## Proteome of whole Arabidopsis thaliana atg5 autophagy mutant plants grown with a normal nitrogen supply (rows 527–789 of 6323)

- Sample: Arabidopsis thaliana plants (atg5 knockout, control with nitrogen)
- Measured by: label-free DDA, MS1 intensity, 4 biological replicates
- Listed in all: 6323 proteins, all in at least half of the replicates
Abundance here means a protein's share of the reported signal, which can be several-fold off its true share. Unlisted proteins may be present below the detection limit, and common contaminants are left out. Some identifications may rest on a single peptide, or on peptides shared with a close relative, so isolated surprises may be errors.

Dihydropyrimidine dehydrogenase (NADP(+)), chloroplastic (PYD1) [Q9LVI9]: 0.037%; Ankyrin repeat domain-containing protein 2A (AKR2A) [Q9SAR5]: 0.037%; Large ribosomal subunit protein uL15c (RPL15) [P25873]: 0.037%; Actin-related protein 7 (ARP7) [Q8L4Y5]: 0.037%; Probable steroid-binding protein 3 (MP3) [Q9SK39]: 0.037%; Cytosolic calcium-binding protein 1 (CCaP1) [Q9SXE9]: 0.037%; Large ribosomal subunit protein uL16z (RPL10A) [Q93VT9]: 0.036%; Actin-depolymerizing factor 3 (ADF3) [Q9ZSK4]: 0.036%; 6-phosphogluconolactonase 3, chloroplastic (PGL3) [Q84WW2]: 0.036%; Small ribosomal subunit protein uS4c (rps4) [P56799]: 0.036%; CBS domain-containing protein CBSX3, mitochondrial (CBSX3) [Q9LEV3]: 0.036%; Malate dehydrogenase 2, peroxisomal (PMDH2) [Q9ZP05]: 0.036%; Semialdehyde dehydrogenase family protein (At1g14810) [AT1G14810]: 0.036%; Ribosome-recycling factor, chloroplastic (RRF) [Q9M1X0]: 0.036%; Probable glutamyl endopeptidase, chloroplastic (GEP) [Q8VZF3]: 0.036%; 2-Cys peroxiredoxin BAS1-like, chloroplastic (At5g06290) [Q9C5R8]: 0.036%; Cytosolic sulfotransferase 16 (SOT16) [Q9C9D0]: 0.036%; Gamma-glutamyl peptidase 1 (GGP1) [Q9M0A7]: 0.036%.
Eukaryotic translation initiation factor 3 subunit F (TIF3F1) [O04202]: 0.036%; Phosphoenolpyruvate carboxykinase (ATP) 1 (PCK1) [Q9T074]: 0.036%; Glutathione S-transferase DHAR3, chloroplastic (DHAR3) [Q8LE52]: 0.036%; Delta(24)-sterol reductase (DIM) [Q39085]: 0.036%; Asparagine--tRNA ligase, cytoplasmic 1 (SYNC1) [Q9SW96]: 0.036%; 10 kDa chaperonin 2, chloroplastic (CPN10-2) [O80504]: 0.035%; RNA-binding protein CP29B, chloroplastic (CP29B) [Q9ZUU4]: 0.035%; Glutathione S-transferase L3 (GSTL3) [Q9LZ06]: 0.035%; Major latex protein, putative (At3g26450) [AT3G26450]: 0.035%; Galactokinase (GAL1) [Q9SEE5]: 0.035%; Protein TIC110, chloroplastic (TIC110) [Q8LPR9]: 0.035%; Nodulin-related protein 2 (At1g13930) [Q9XI93]: 0.035%; AIG2-like protein B (AIG2LB) [Q9FIX1]: 0.035%; Aspartic proteinase A1 (APA1) [O65390]: 0.035%; NADH dehydrogenase [ubiquinone] flavoprotein 1, mitochondrial (At5g08530) [Q9FNN5]: 0.035%; ARM repeat superfamily protein (At3g08943) [AT3G08943]: 0.035%; Inosine-5'-monophosphate dehydrogenase 2 (At1g16350) [Q9SA34]: 0.035%; Arginine--tRNA ligase, chloroplastic/mitochondrial (EMB1027) [O23247]: 0.035%.
Bifunctional UDP-glucose 4-epimerase and UDP-xylose 4-epimerase 1 (UGE1) [Q42605]: 0.035%; RING-type E3 ubiquitin transferase (At2g07020) [AT2G07020]: 0.035%; Adenylosuccinate synthetase, chloroplastic (PURA) [Q96529]: 0.035%; S-alkyl-thiohydroximate lyase SUR1 (SUR1) [Q9SIV0]: 0.035%; Mitochondrial dicarboxylate/tricarboxylate transporter DTC (DTC) [Q9C5M0]: 0.034%; Thioredoxin M2, chloroplastic (TRXM2) [Q9SEU8]: 0.034%; Ubiquitin C-terminal hydrolase 13 (UBP13) [Q84WU2]: 0.034%; 3-dehydroquinate synthase, chloroplastic (DHQS) [Q8VYV7]: 0.034%; Dihydrolipoyl dehydrogenase 1, mitochondrial (LPD1) [Q9M5K3]: 0.034%; Dihydrolipoyllysine-residue acetyltransferase component 5 of pyruvate dehydrogenase complex, chloroplastic (EMB3003) [Q9C8P0]: 0.034%; Aspartate--tRNA ligase 2, cytoplasmic (IBI1) [Q9M084]: 0.034%; Phenylalanine--tRNA ligase, chloroplastic/mitochondrial (At3g58140) [Q94K73]: 0.034%; Uroporphyrinogen decarboxylase 2, chloroplastic (HEME2) [O22886]: 0.034%; Aminoaldehyde dehydrogenase ALDH10A8, chloroplastic (ALDH10A8) [Q9S795]: 0.034%; Probable phosphoglucomutase, cytoplasmic 2 (At1g70730) [Q9SGC1]: 0.034%; FAM10 family protein At4g22670 (At4g22670) [Q93YR3]: 0.034%; Plastidial pyruvate kinase 2 (PKP2) [Q9FLW9]: 0.034%; Glutathione reductase, cytosolic (At3g24170) [P48641]: 0.034%.
Thioredoxin H5 (TRX5) [Q39241]: 0.034%; Long chain acyl-CoA synthetase 4 (LACS4) [Q9T0A0]: 0.034%; Kunitz trypsin inhibitor 4 (KTI4) [Q8RXD5]: 0.033%; Chloroplast stem-loop binding protein of 41 kDa a, chloroplastic (CSP41A) [Q9LYA9]: 0.033%; Ras-related protein RABD2b (RABD2B) [Q9FPJ4]: 0.033%; Spermidine synthase 1 (SPDSYN1) [Q9ZUB3]: 0.033%; Serine/threonine-protein phosphatase 2A 65 kDa regulatory subunit A alpha isoform (PP2AA1) [Q38845]: 0.033%; Acetyl-coenzyme A carboxylase carboxyl transferase subunit alpha, chloroplastic (CAC3) [Q9LD43]: 0.033%; Probable fructokinase-6, chloroplastic (At1g66430) [Q9C524]: 0.033%; Protein REDUCED CHLOROPLAST COVERAGE 1 (REC1) [F4HS99]: 0.033%; Proteasome subunit beta type-1 (PBF1) [P42742]: 0.033%; Large ribosomal subunit protein uL14c (rpl14) [P56792]: 0.033%; Uracil phosphoribosyltransferase, chloroplastic (UPP) [Q9M336]: 0.033%; Nudix hydrolase 3 (NUDT3) [Q8L831]: 0.033%; Glutaredoxin-C2 (GRXC2) [Q9FNE2]: 0.033%; UMP-CMP kinase 3 (UMK3) [O04905]: 0.033%; N-terminal acetyltransferase A complex auxiliary subunit NAA15 (NAA15) [Q8VZM1]: 0.033%; Ornithine aminotransferase, mitochondrial (DELTA-OAT) [Q9FNK4]: 0.032%.
Chaperonin 60 subunit beta 1, chloroplastic (CPN60B1) [P21240]: 0.032%; MD-2-related lipid-recognition domain-containing protein (At5g23830) [AT5G23830]: 0.032%; Glucose-1-phosphate adenylyltransferase large subunit 1, chloroplastic (ADG2) [P55229]: 0.032%; Pyruvate kinase (At5g63680) [AT5G63680]: 0.032%; AT5G25757.1: 0.032%; Chaperonin CPN60-like 2, mitochondrial (At3g13860) [Q93ZM7]: 0.032%; Copper transport protein ATX1 (ATX1) [Q94BT9]: 0.032%; Peroxidase 69 (PER69) [Q96511]: 0.032%; Proteasome subunit alpha type-2-A (PAB1) [O23708]: 0.032%; Heat shock 70 kDa protein BIP1 (BIP1) [Q9LKR3]: 0.032%; Sucrose synthase 1 (SUS1) [P49040]: 0.032%; Large ribosomal subunit protein eL38z/eL38y (RPL38A) [O22860]: 0.032%; Acid beta-fructofuranosidase 3, vacuolar (BFRUCT3) [Q43348]: 0.032%; Tubulin beta-9 chain (TUBB9) [P29517]: 0.032%; Imidazole glycerol phosphate synthase hisHF, chloroplastic (HISN4) [Q9SZ30]: 0.032%; Histidine--tRNA ligase, cytoplasmic (At3g02760) [F4IYF8]: 0.032%; Proteasome subunit alpha type-5-B (PAE2) [Q42134]: 0.031%; Alpha-L-arabinofuranosidase 1 (ASD1) [Q9SG80]: 0.031%.
Protein ILITYHIA (ILA) [F4I893]: 0.031%; Ferredoxin-dependent glutamate synthase 2, chloroplastic (GLU2) [Q9T0P4]: 0.031%; Actin-interacting protein 1-2 (AIP1-2) [Q9LV35]: 0.031%; Dihydrolipoyllysine-residue acetyltransferase component 4 of pyruvate dehydrogenase complex, chloroplastic (LTA2) [Q9SQI8]: 0.031%; Proteasome subunit alpha type-6-B (PAA2) [O81147]: 0.031%; Methionine S-methyltransferase (MMT1) [Q9LTB2]: 0.031%; Diaminopimelate epimerase, chloroplastic (DAPF) [Q9LFG2]: 0.031%; Dihydrolipoyllysine-residue succinyltransferase component of 2-oxoglutarate dehydrogenase complex 1, mitochondrial (At5g55070) [Q9FLQ4]: 0.031%; Nitrate reductase [NADH] 2 (NIA2) [P11035]: 0.031%; ATP synthase subunit d, mitochondrial (At3g52300) [Q9FT52]: 0.031%; Glycine-rich RNA-binding protein 7 (RBG7) [Q03250]: 0.031%; Histidinol dehydrogenase, chloroplastic (HISN8) [Q9C5U8]: 0.031%; Polycomb group protein FERTILIZATION-INDEPENDENT ENDOSPERM (FIE) [Q9LT47]: 0.031%; 26S proteasome non-ATPase regulatory subunit 8 homolog A (RPN12A) [Q9SGW3]: 0.031%; Dienelactone hydrolase domain-containing protein (At3g23600) [AT3G23600]: 0.031%; Small ribosomal subunit protein eS19x (RPS19C) [Q9FNP8]: 0.031%; Bifunctional aspartokinase/homoserine dehydrogenase 1, chloroplastic (AKHSDH1) [Q9SA18]: 0.031%; Isocitrate dehydrogenase [NAD] catalytic subunit 5, mitochondrial (IDH5) [Q945K7]: 0.031%.
Transportin-1 (TRN1) [Q8H0U4]: 0.03%; Peptidase A1 domain-containing protein (At3g54400) [AT3G54400]: 0.03%; Enolase 1, chloroplastic (ENO1) [Q9C9C4]: 0.03%; MLP-like protein 43 (MLP43) [Q9SSK5]: 0.03%; Large ribosomal subunit protein P3y (RPP3B) [Q9LVC9]: 0.03%; Probable calcium-binding protein CML13 (CML13) [Q94AZ4]: 0.03%; Large ribosomal subunit protein eL36z (RPL36A) [O80929]: 0.03%; DM2 domain-containing protein (At2g14880) [AT2G14880]: 0.03%; RmlC-like jelly roll fold protein (At1g19130) [AT1G19130]: 0.03%; Delta-1-pyrroline-5-carboxylate dehydrogenase 12A1, mitochondrial (ALDH12A1) [Q8VZC3]: 0.03%; Probable phosphoribosylformylglycinamidine synthase, chloroplastic/mitochondrial (At1g74260) [Q9M8D3]: 0.03%; Large ribosomal subunit protein uL2cz/uL2cy (rpl2-A) [P56791]: 0.03%; Thiosulfate/3-mercaptopyruvate sulfurtransferase 1, mitochondrial (STR1) [O64530]: 0.03%; Beta-D-xylosidase 1 (BXL1) [Q9FGY1]: 0.03%; Malate dehydrogenase [NADP], chloroplastic (At5g58330) [Q8H1E2]: 0.03%; 1-aminocyclopropane-1-carboxylate oxidase 4 (ACO4) [Q06588]: 0.03%; 14-3-3-like protein GF14 upsilon (GRF5) [P42645]: 0.03%; AT1G70770.1: 0.03%.
MLP-like protein 28 (MLP28) [Q9SSK9]: 0.03%; Small ribosomal subunit protein eS12z (RPS12A) [Q9S9P1]: 0.03%; 3-phosphoshikimate 1-carboxyvinyltransferase, chloroplastic (At2g45300) [P05466]: 0.03%; Mitochondrial outer membrane protein porin 3 (VDAC3) [Q9SMX3]: 0.03%; embryo defective 1241, Chloroplast GrpE 1 (AT5G17710.2): 0.029%; HSR201 like protein (At4g15390) [AT4G15390]: 0.029%; Small COPII coat GTPase SAR1A (SAR1A) [O04834]: 0.029%; Argininosuccinate lyase, chloroplastic (At5g10920) [Q9LEU8]: 0.029%; Jacalin-related lectin 34 (JAL34) [O04310]: 0.029%; 26S proteasome non-ATPase regulatory subunit 14 homolog (RPN11) [Q9LT08]: 0.029%; Beta-glucosidase 44 (BGLU44) [Q9LV33]: 0.029%; AT3g17020/K14A17_14 (At3g17020) [AT3G17020]: 0.029%; Small ribosomal subunit protein uS13c (RPS13) [P42732]: 0.029%; Small ribosomal subunit protein eS28z/eS28y (RPS28A) [Q9SR73]: 0.029%; Adenosine kinase 2 (ADK2) [Q9LZG0]: 0.029%; Aspartate aminotransferase 3, chloroplastic (ASP3) [P46644]: 0.029%; Acyl-coenzyme A oxidase 4, peroxisomal (ACX4) [Q96329]: 0.029%; Proteasome subunit alpha type-7-B (PAD2) [O24616]: 0.029%.
Guanosine nucleotide diphosphate dissociation inhibitor 1 (GDI1) [Q96254]: 0.029%; Peroxidase 22 (PER22) [P24102]: 0.029%; NADPH-dependent alkenal/one oxidoreductase, chloroplastic (AOR) [Q9ZUC1]: 0.029%; Glyoxylate/succinic semialdehyde reductase 1 (GLYR1) [Q9LSV0]: 0.029%; Probable galactinol--sucrose galactosyltransferase 6 (RFS6) [Q8RX87]: 0.028%; Clathrin heavy chain 2 (CHC2) [Q0WLB5]: 0.028%; Thioredoxin reductase 2 (NTR2) [Q39242]: 0.028%; 14-3-3-like protein GF14 phi (GRF4) [P46077]: 0.028%; Elongation factor P (EF-P) family protein (At3g08740) [AT3G08740]: 0.028%; Signal recognition particle subunit SRP54, chloroplastic (FFC) [P37107]: 0.028%; Thioredoxin M4, chloroplastic (At3g15360) [Q9SEU6]: 0.028%; Eukaryotic translation initiation factor 2 subunit beta (EIF2B) [Q41969]: 0.028%; RNA-binding protein CP33, chloroplastic (CP33) [Q39061]: 0.028%; Glycine cleavage system H protein 1, mitochondrial (GDH1) [P25855]: 0.028%; Thioredoxin M1, chloroplastic (At1g03680) [O48737]: 0.028%; Glyceraldehyde-3-phosphate dehydrogenase GAPCP1, chloroplastic (GAPCP1) [Q9SAJ6]: 0.028%; D-glycerate 3-kinase, chloroplastic (GLYK) [Q944I4]: 0.028%; Polyadenylate-binding protein 4 (PAB4) [O22173]: 0.028%.
Importin beta-like SAD2 homolog (At3g59020) [F4J738]: 0.028%; Isocitrate dehydrogenase [NAD] regulatory subunit 1, mitochondrial (IDH1) [Q8LFC0]: 0.028%; Phragmoplastin DRP1A (DRP1A) [P42697]: 0.027%; Large ribosomal subunit protein P2z (RPP2A) [P51407]: 0.027%; Pre-mRNA-processing factor 19 homolog 2 (PRP19B) [O22785]: 0.027%; Acetylornithine aminotransferase, chloroplastic/mitochondrial (WIN1) [Q9M8M7]: 0.027%; Branched-chain-amino-acid aminotransferase 3, chloroplastic (BCAT3) [Q9M401]: 0.027%; 6-phosphogluconate dehydrogenase, decarboxylating 1, chloroplastic (PGD1) [Q9SH69]: 0.027%; Small ribosomal subunit protein eS24y (RPS24B) [Q8LC83]: 0.027%; Eukaryotic translation initiation factor 3 subunit I (TIF3I1) [Q38884]: 0.027%; DUF3700 domain-containing protein (At5g43830) [AT5G43830]: 0.027%; Glycine dehydrogenase (decarboxylating) 2, mitochondrial (GLDP2) [O80988]: 0.027%; Putative ion channel POLLUX-like 2 (At5g43745) [Q940Y9]: 0.027%; Glyoxylate/hydroxypyruvate reductase A HPR2 (HPR2) [Q9CA90]: 0.027%; Pyrophosphate--fructose 6-phosphate 1-phosphotransferase subunit alpha 2 (PFP-ALPHA2) [Q9C9K3]: 0.027%; Large ribosomal subunit protein uL10c (RPL10) [Q9FY50]: 0.027%; Coatomer subunit delta (At5g05010) [Q93Y22]: 0.027%; transaldolase (At1g12230) [AT1G12230]: 0.027%.
Hsp70-Hsp90 organizing protein 2 (HOP2) [Q5XEP2]: 0.026%; Glyceraldehyde-3-phosphate dehydrogenase GAPA2, chloroplastic (GAPA2) [Q9LPW0]: 0.026%; 2-isopropylmalate synthase 1, chloroplastic (IPMS1) [Q9LPR4]: 0.026%; AT5G36210.1: 0.026%; E3 ubiquitin-protein ligase UPL2 (UPL2) [Q8H0T4]: 0.026%; Small ribosomal subunit protein eS1y (RPS3AB) [Q42262]: 0.026%; Small ribosomal subunit protein eS30z/eS30y/eS30x (RPS30A) [P49689]: 0.026%; Serine hydroxymethyltransferase 3, chloroplastic (SHM3) [Q94JQ3]: 0.026%; Large ribosomal subunit protein eL19y (RPL19C) [P49693]: 0.026%; Acetolactate synthase, chloroplastic (ALS) [P17597]: 0.026%; NADH-cytochrome b5 reductase-like protein (CBR2) [P83291]: 0.026%; GCN5-related N-acetyltransferase 8 (GNAT8) [Q9ZV06]: 0.026%; EP1-like glycoprotein 2 (At1g78830) [Q9ZVA2]: 0.026%; Small ribosomal subunit protein cS23z (At1g68590) [Q9SX22]: 0.026%; Large ribosomal subunit protein eL8z (RPL7AA) [P49692]: 0.026%; Exportin-2 (CAS) [Q9ZPY7]: 0.026%; Nucleoside hydrolase 3 (NSH3) [Q8RY23]: 0.026%; Polyadenylate-binding protein 2 (PAB2) [P42731]: 0.026%.
Peptide methionine sulfoxide reductase B2, chloroplastic (MSRB2) [Q9C5C8]: 0.026%; Cytochrome b5 isoform E (CYTB5-E) [Q42342]: 0.026%; Proteasome subunit beta type-2-B (PBD2) [O24633]: 0.026%; 26S proteasome non-ATPase regulatory subunit 13 homolog A (RPN9A) [Q8RWF0]: 0.026%; Proteasome subunit beta type-4 (PBG1) [Q7DLR9]: 0.026%; Photosystem II stability/assembly factor HCF136, chloroplastic (HCF136) [O82660]: 0.026%; Carbamoyl phosphate synthase small chain, chloroplastic (CARA) [Q9LVW7]: 0.026%; Probable ATP synthase 24 kDa subunit, mitochondrial (At2g21870) [Q9SJ12]: 0.026%; Farnesyl pyrophosphate synthase 1, mitochondrial (FPS1) [Q09152]: 0.026%; Reactive Intermediate Deaminase A, chloroplastic (RIDA) [Q94JQ4]: 0.025%; Pentatricopeptide repeat-containing protein At5g46580, chloroplastic (At5g46580) [Q9LS25]: 0.025%; Pyruvate dehydrogenase E1 component subunit alpha-2, mitochondrial (IAR4) [Q8H1Y0]: 0.025%; Phenylalanine--tRNA ligase beta subunit, cytoplasmic (At1g72550) [Q9SGE9]: 0.025%; Protein disulfide isomerase-like 1-3 (PDIL1-3) [Q8VX13]: 0.025%; Probable carboxylesterase 12 (CXE12) [Q9SMN0]: 0.025%; Glucose-6-phosphate 1-dehydrogenase 6, cytoplasmic (G6PD6) [Q9FJI5]: 0.025%; Cytochrome c-1 (CYTC-1) [O23138]: 0.025%; Thioredoxin-like protein CDSP32, chloroplastic (CDSP32) [Q9SGS4]: 0.025%.
Short-chain dehydrogenase reductase 4 (SDR4) [F4J2Z7]: 0.025%; Aspartate carbamoyltransferase, chloroplastic (PYRB) [P49077]: 0.025%; Cysteine proteinase inhibitor 1 (CYS1) [Q945Q1]: 0.025%; Small ribosomal subunit protein bS20c (RPS20) [Q9ASV6]: 0.025%; Universal stress protein (AT3G53990.1): 0.025%; Large ribosomal subunit protein uL16c (rpl16) [P56793]: 0.025%; Alpha/beta-Hydrolases superfamily protein (At2g32520) [AT2G32520]: 0.025%; 29 kDa ribonucleoprotein, chloroplastic (CP29A) [Q43349]: 0.025%; Early nodulin-like protein 2 (ENODL2) [Q9T076]: 0.025%; Small ribosomal subunit protein uS19c (rps19) [P56808]: 0.025%; Glutathione S-transferase F6 (GSTF6) [P42760]: 0.024%; Beta-D-xylosidase 4 (BXL4) [Q9FLG1]: 0.024%; Cyclase-associated protein 1 (CAP1) [O65902]: 0.024%; KONJAC 1 (AT1G74910.2): 0.024%; Large ribosomal subunit protein uL1y (RPL10AB) [P59230]: 0.024%; Aquaporin TIP1-2 (TIP1-2) [Q41963]: 0.024%; Ribulose-5-phosphate-3-epimerase, chloroplastic (RPE) [Q9SAU2]: 0.024%; Large ribosomal subunit protein bL20c (rpl20) [P56794]: 0.024%.
Brefeldin A-inhibited guanine nucleotide-exchange protein 5 (BIG5) [F4IXW2]: 0.024%; Small ribosomal subunit protein eS10y (RPS10B) [Q9FFS8]: 0.024%; Uncharacterized oxidoreductase At4g09670 (At4g09670) [Q9SZ83]: 0.024%; EMBRYO DEFECTIVE 3147, malonyl CoA-ACP malonyltransferase (AT2G30200.1): 0.024%; T10F20.8 protein (At1g18070) [AT1G18070]: 0.024%; Villin-3 (VLN3) [O81645]: 0.024%; NAD-dependent epimerase/dehydratase domain-containing protein (At5g19440) [AT5G19440]: 0.024%; 3-oxo-Delta(4,5)-steroid 5-beta-reductase (VEP1) [Q9STX2]: 0.024%; eukaryotic translation initiation factor 2 gamma subunit (At1g04170) [AT1G04170]: 0.024%; Cullin-associated NEDD8-dissociated protein 1 (CAND1) [Q8L5Y6]: 0.024%; Uncharacterized protein At3g08030 (At3g08030) [AT3G08030]: 0.024%; Proteasome subunit alpha type-1-A (PAF1) [P34066]: 0.024%; Fatty-acid-binding protein 1 (FAP1) [Q9M1X2]: 0.024%; RESPONSIVE TO DESICCATION 2 (At2g21620) [AT2G21620]: 0.024%; MGS-like domain-containing protein (At2g35040) [AT2G35040]: 0.024%; Probable alpha,alpha-trehalose-phosphate synthase [UDP-forming] 7 (TPS7) [Q9LMI0]: 0.024%; Ferredoxin--NADP reductase, leaf isozyme 1, chloroplastic (LFNR1) [Q9FKW6]: 0.024%; Malate dehydrogenase 1, peroxisomal (PMDH1) [O82399]: 0.024%.
Peroxidase 21 (PER21) [Q42580]: 0.024%; Probable voltage-gated potassium channel subunit beta (KAB1) [O23016]: 0.024%; Aminoaldehyde dehydrogenase ALDH10A9, peroxisomal (ALDH10A9) [Q9STS1]: 0.023%; Monodehydroascorbate reductase 3 (MDAR3) [Q9SR59]: 0.023%; NADH dehydrogenase [ubiquinone] 1 alpha subcomplex subunit 9, mitochondrial (At2g20360) [Q9SK66]: 0.023%; Persulfide dioxygenase ETHE1 homolog, mitochondrial (GLY3) [Q9C8L4]: 0.023%; Small ribosomal subunit protein uS3x (RPS3C) [Q9FJA6]: 0.023%; Phospho-2-dehydro-3-deoxyheptonate aldolase 2, chloroplastic (DHS2) [Q00218]: 0.023%; Magnesium-chelatase subunit ChlI-2, chloroplastic (CHLI2) [Q5XF33]: 0.023%; actin 3 (AT3G53750.1): 0.023%; Ferritin-4, chloroplastic (FER4) [Q9S756]: 0.023%.